# NADH dehydrogenase [ubiquinone] 1 beta subcomplex subunit 8, mitochondrial (CG3192) in Drosophila melanogaster [Q9W3X7]

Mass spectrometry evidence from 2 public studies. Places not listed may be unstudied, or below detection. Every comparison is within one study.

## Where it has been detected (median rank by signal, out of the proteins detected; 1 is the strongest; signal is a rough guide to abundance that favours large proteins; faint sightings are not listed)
  whole body	rank 560 of 3100 (1 study)
  female reproductive tract	rank 510 of 1700 (1 study)
  male accessory gland	rank 700 of 1500 (1 study)